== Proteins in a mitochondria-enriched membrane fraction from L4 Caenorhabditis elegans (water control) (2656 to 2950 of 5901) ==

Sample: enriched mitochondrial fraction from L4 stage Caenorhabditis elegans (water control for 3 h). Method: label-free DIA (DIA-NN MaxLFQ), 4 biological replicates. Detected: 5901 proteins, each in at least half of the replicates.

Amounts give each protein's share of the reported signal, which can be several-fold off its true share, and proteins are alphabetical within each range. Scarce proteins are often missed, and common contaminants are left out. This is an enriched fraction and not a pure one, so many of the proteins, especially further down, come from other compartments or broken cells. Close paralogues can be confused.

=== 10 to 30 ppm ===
* abhd-3.2 – Protein abhd-3.2
* adbp-1 – Adr-2-binding protein 1
* apl-1 – Amyloid-beta-like protein
* arx-1 – Actin-related protein 3
* B0213.14 – Cytochrome P450 family
* B0213.15a – Cytochrome P450 family
* B0238.10 – N-acetyltransferase domain-containing protein
* B0336.3a – C3H1-type domain-containing protein
* B0379.3a
* bag-1 – BAG family molecular chaperone regulator 1
* bcl-7 – BCL7-like protein
* bus-18 – Lysophosphatidylinositol acyltransferase 10
* C01A2.3
* C01B10.8 – Methyltranfer_dom domain-containing protein
* C05C8.2 – KRR1 small subunit processome component
* C05D11.1 – Uncharacterized protein C05D11.1
* C05D9.3 – Uncharacterized integrin beta-like protein C05D9.3
* C07E3.10
* C07G3.9a – Glucuronosyltransferase
* C08B6.3a – Glycosyltransferase family 92 protein
* C09G9.2a
* C10H11.8a – Target of rapamycin complex subunit LST8
* C14B1.10 – Alkylated DNA repair protein alkB homolog 8
* C18B12.6
* C23H3.9b – Lactamase_B domain-containing protein
* C25H3.14 – 4HBT domain-containing protein
* C26E6.11 – Cob_adeno_trans domain-containing protein
* C26F1.3 – Uncharacterized protein C26F1.3
* C28A5.3 – Annexin
* C28G1.5b – RING-type domain-containing protein
* C29H12.1 – Arginine--tRNA ligase
* C34E10.10
* C42D4.8 – DNA-directed RNA polymerase subunit
* C43E11.11 – Conserved oligomeric Golgi complex subunit 5
* C44C11.1a
* C45G3.1 – Calponin-homology (CH) domain-containing protein
* C45G9.5 – Uncharacterized protein C45G9.5
* C46G7.2
* C47B2.8
* C49A9.6
* C49F8.3 – DB domain-containing protein
* C53D6.4a – Thioredoxin domain-containing protein
* C55F2.1b – Bifunctional purine biosynthesis protein ATIC
* cacn-1 – Splicing factor Cactin
* ccf-1 – CCR4-NOT transcription complex subunit 7
* cdk-7 – Cyclin-dependent kinase 7
* cdk-9 – Probable cyclin-dependent kinase 9
* cnnm-2 – Metal transporter cnnm-2
* crn-1 – Flap endonuclease 1
* cul-3 – Cullin-3
* cyn-4 – Peptidyl-prolyl cis-trans isomerase 4
* D1054.8
* D2030.2a
* D2045.9
* D2096.4a – UDP-glucuronate decarboxylase
* dcr-1 – Endoribonuclease dcr-1
* ddo-1 – D-aspartate oxidase 1
* ddo-2 – D-aspartate oxidase 2
* dpy-7 – Cuticle collagen dpy-7
* E04F6.8
* eif-2Bgamma – Translation initiation factor eIF2B subunit gamma
* emb-9 – Collagen alpha-1(IV) chain
* endu-1 – Endoribonuclease endu-1
* eppl-1 – Ethanolamine-phosphate phospho-lyase homolog 1
* ergo-1 – Piwi-like protein ergo-1
* erh-2 – Enhancer of rudimentary homolog 2
* exos-2 – Exosome complex component RRP4 homolog
* F01F1.2 – COX assembly mitochondrial protein
* F02G3.1a
* F07F6.8
* F11A10.6a
* F17C11.10 – Mcl1_mid domain-containing protein
* F19F10.9
* F21D5.3a – Plastocyanin-like domain-containing protein
* F22B8.6a – Cystathionine gamma-lyase
* F22E10.1
* F25H8.2 – H\/ACA ribonucleoprotein complex non-core subunit NAF1
* F26A3.3 – RNA-directed RNA polymerase
* F27C1.6
* F28A12.4 – Peptidase A1 domain-containing protein
* F28C6.3 – Cleavage stimulation factor 50 kDa subunit
* F29B9.10
* F29C12.1a – DB domain-containing protein
* F32E10.1 – NUC153 domain-containing protein
* F33H2.2
* F35B12.7
* F35E12.10 – CUB_2 domain-containing protein
* F36A2.13
* F38B6.4 – Phosphoribosylglycinamide formyltransferase
* F40G9.1
* F41E6.4a – SMK-1 domain-containing protein
* F41E6.6
* F42C5.9 – PH domain-containing protein
* F45F2.10 – ANK_REP_REGION domain-containing protein
* F45H10.1a – Aldedh domain-containing protein
* F46F11.1 – Inositol hexakisphosphate and diphosphoinositol-pentakisphosphate kinase
* F46F6.2c – Protein kinase C
* F48B9.8 – RDD domain-containing protein
* F48C1.1a – Alpha-mannosidase
* F49C12.9 – UBA domain-containing protein
* F49D11.8 – Calponin-homology (CH) domain-containing protein
* F52A8.5 – Glycine cleavage system H protein
* F52G2.3 – RSD-2 domain-containing protein
* F53F1.2 – Aldo_ket_red domain-containing protein
* F54D5.4
* F55A3.1 – RING-CH-type domain-containing protein
* F55A4.5
* F55F8.6 – Mitochondrial fission factor
* F55H12.4
* F56G4.6
* F57B10.8
* F58B3.6
* F59G1.3 – Vacuolar protein sorting-associated protein 35
* flad-1 – Probable FAD synthase
* fndc-1 – FUN14 domain-containing protein fndc-1
* fut-2 – Galactoside 2-alpha-L-fucosyltransferase
* gls-1 – Germline survival defective-1
* gly-11 – Putative polypeptide N-acetylgalactosaminyltransferase 11
* gpa-12 – Guanine nucleotide-binding protein alpha-12 subunit
* gst-42 – Probable maleylacetoacetate isomerase
* H11E01.3a
* H20J04.4b – RNA helicase
* H26D21.2 – DNA_MISMATCH_REPAIR_2 domain-containing protein
* his-24 – Histone 24
* hmr-1 – Cadherin-related hmr-1
* ife-4 – Eukaryotic translation initiation factor 4E-4
* irg-1 – Protein irg-1
* K01A11.2
* K02C4.3 – Probable ubiquitin carboxyl-terminal hydrolase K02C4.3
* K05C4.5
* K07A1.2 – dUTP diphosphatase
* K07C5.3 – PARP-type domain-containing protein
* K07G5.1 – Carm_PH domain-containing protein
* K07H8.2b
* K08D8.6a – CUB_2 domain-containing protein
* K10C2.3 – Peptidase A1 domain-containing protein
* K10D11.5 – CUB_2 domain-containing protein
* lbp-1 – Fatty acid-binding protein homolog 1
* lin-61 – Protein lin-61
* lis-1 – Lissencephaly-1 homolog
* lnkn-1 – Protein linkin
* luc-7L – LUC7-related splicing factor homolog
* M02B1.3a – TLC domain-containing protein
* M02D8.4 – Asparagine synthetase [glutamine-hydrolyzing]
* M88.7
* mcm-6 – DNA replication licensing factor mcm-6
* mics-1 – Mitochondrial scaffolding protein 1
* mig-23 – Nucleoside-diphosphatase mig-23
* mmaa-1 – Methylmalonic aciduria type A homolog, mitochondrial
* mog-1 – Probable pre-mRNA-splicing factor ATP-dependent RNA helicase mog-1
* mog-5 – Probable pre-mRNA-splicing factor ATP-dependent RNA helicase mog-5
* mpst-1 – Putative thiosulfate sulfurtransferase mpst-1
* mrp-7 – Multidrug resistance protein mrp-7
* mrpl-51 – Large ribosomal subunit protein mL51
* mrrf-1 – Ribosome-recycling factor, mitochondrial
* mtp-18 – Mitochondrial fission process protein 1
* nape-2 – N-acyl-phosphatidylethanolamine-hydrolyzing phospholipase D 2
* nhx-2 – Na(+)/H(+) exchanger protein 2
* npp-10 – Nuclear pore complex protein Nup98-Nup96
* npp-18 – Nucleoporin SEH1
* npp-19 – Nucleoporin NUP35
* npp-22 – Nucleoporin ndc-1
* ogt-1 – UDP-N-acetylglucosamine--peptide N-acetylglucosaminyltransferase
* pah-1 – Phenylalanine-4-hydroxylase
* pcp-1 – Putative serine protease pcp-1
* pek-1 – Eukaryotic translation initiation factor 2-alpha kinase pek-1
* pelo-1 – Protein pelota homolog
* pept-1 – Peptide transporter family 1
* pgap-2 – Post-GPI attachment to proteins factor 2
* pkc-2 – Protein kinase C-like 2
* prmt-7 – Protein arginine N-methyltransferase 7
* prp-40 – WW domain-containing protein ZK1098.1
* pst-1 – Adenosine 3'-phospho 5'-phosphosulfate transporter 1
* ptrn-1 – Patronin (microtubule-binding protein) homolog
* qua-1 – Protein qua-1
* R02F2.7
* R03A10.4b – Aminotran_1_2 domain-containing protein
* R03E9.3a
* R05G6.4 – Nitric oxide synthase-interacting protein homolog
* R05H10.6
* R07B7.1 – Chloride channel protein
* R08F11.1a – Non-lysosomal glucosylceramidase
* R09A8.3 – BTB domain-containing protein
* R10H10.1 – NFU1 iron-sulfur cluster scaffold homolog, mitochondrial
* R74.7 – Putative tRNA (cytidine(32)/guanosine(34)-2'-O)-methyltransferase
* rnr-1 – Ribonucleoside-diphosphate reductase large subunit
* rpia-1 – Probable-ribose 5-phosphate isomerase
* rsp-4 – Probable splicing factor, arginine/serine-rich 4
* sec-16A.1 – Protein transport protein sec-16A.1
* smrd-1 – SWI/SNF-related matrix-associated actin-dependent regulator of chromatin subfamily A containing DEAD/H box 1 homolog
* spas-1 – Spastin homolog
* syx-4 – Putative syntaxin-4
* T01D1.4 – Probable inactive acireductone dioxygenase 1
* T01G5.1 – Protein kinase domain-containing protein
* T02H6.1b – WD_REPEATS_REGION domain-containing protein
* T02H6.2
* T03F6.2 – J domain-containing protein
* T04A8.7a – 1,4-alpha-glucan branching enzyme
* T06D8.5
* T06E6.1
* T08A9.12 – Saposin B-type domain-containing protein
* T08G2.2
* T09A5.5 – Uncharacterized protein T09A5.5
* T10B11.3 – RRM domain-containing protein
* T10B11.5
* T12D8.9a
* T13F2.7
* T13F3.6 – DUF19 domain-containing protein
* T13H5.4 – Matrin-type domain-containing protein
* T14B4.2
* T16G12.5
* T20G5.9 – Partner of Y14 and mago
* T21C9.3b
* T22C1.6
* T22H9.2a – Autophagy-related protein 9
* T23G7.2a – Metallophos domain-containing protein
* T24H10.1 – Putative transcription elongation factor S-II
* T26A5.4
* T28B4.3
* trd-1 – Tetratricopeptide repeat-containing protein trd-1
* tric-1B.2 – Trimeric intracellular cation channel type 1B.2
* ubl-5 – Ubiquitin-like protein 5
* ubr-1 – E3 ubiquitin-protein ligase ubr-1
* ubxn-1 – UBX domain-containing protein 1
* unc-85 – Probable histone chaperone asf-1
* vit-1 – Vitellogenin-1
* W02D3.10 – FANCI_HD2 domain-containing protein
* W03B1.4a – Serine--tRNA ligase
* W03F9.1 – Zinc finger protein ZPR1 homolog
* W04D2.1a
* W04G3.6d – STAS domain-containing protein
* W06E11.1
* Y105E8A.23a – DNA-directed RNA polymerase
* Y105E8B.2a – Exo84_C domain-containing protein
* Y110A7A.15a
* Y116A8C.30a
* Y116A8C.36a
* Y119D3B.17
* Y12A6A.1
* Y16B4A.2 – Carboxypeptidase
* Y17G9B.5 – Evolutionarily conserved signaling intermediate in Toll pathway, mitochondrial
* Y22D7AL.14 – GH18 domain-containing protein
* Y22F5A.3a – Synaptosomal-associated protein
* Y23H5B.5 – U3 small nucleolar RNA-associated protein 15 homolog
* Y25C1A.13
* Y37A1B.17a – SH3 domain-containing protein
* Y37E11B.5 – tRNA-dihydrouridine(47) synthase
* Y37H2A.1a
* Y38F2AR.7 – AAA domain-containing protein
* Y38H6C.1a
* Y39A3CR.3a – TTC7_N domain-containing protein
* Y39B6A.34 – COA8 family protein Y39B6A.34, mitochondrial
* Y41C4A.10
* Y43F8A.2
* Y47D3A.17c – Oxysterol-binding protein
* Y48G10A.1 – S-formylglutathione hydrolase
* Y49F6B.1a
* Y51A2D.18 – MFS domain-containing protein
* Y53G8B.4a
* Y53H1C.2a – BRO1 domain-containing protein
* Y54E10BR.3 – RING-type E3 ubiquitin transferase
* Y54F10AL.2a – PINc domain-containing protein
* Y54F10AM.6
* Y54F10BM.3
* Y55F3AR.1
* Y57A10A.27
* Y57A10A.31 – RING-type domain-containing protein
* Y57G11C.11a – Ubiquinone biosynthesis O-methyltransferase, mitochondrial
* Y60A3A.18 – Skp1-related protein
* Y62E10A.24 – Ribonuclease P protein subunit p20
* Y62E10A.6 – NADPH:adrenodoxin oxidoreductase, mitochondrial
* Y62E10A.9
* Y66A7A.2a – Ribonuclease P\/MRP protein subunit POP5
* Y66H1A.3
* Y66H1A.6a – Myosin motor domain-containing protein
* Y6B3A.1a – SEC7 domain-containing protein
* Y6B3B.5a
* Y71H2AR.1 – Thioredoxin domain-containing protein 17
* Y73B6BL.32 – U6 snRNA-associated Sm-like protein LSm8
* Y73C8B.2
* Y73F8A.26a
* Y92H12A.5a – DUF2428 domain-containing protein
* Y97E10AL.2 – Lysophosphatidylserine lipase ABHD12
* Y97E10AL.3 – N-acetyltransferase domain-containing protein
* ZC434.4 – Ribosomal RNA-processing protein 7 homolog
* ZC434.8 – Probable arginine kinase ZC434.8
* ZK1127.5 – Probable RNA 3'-terminal phosphate cyclase-like protein
* ZK1127.9a – WW domain-containing protein
* ZK154.1
* ZK287.2a – STAS domain-containing protein
* ZK593.1a – Pyruvate kinase
* ZK652.11 – HMA domain-containing protein
* ZK792.1a
* ZK896.5 – CUB_2 domain-containing protein
* zwl-1 – Protein zwilch homolog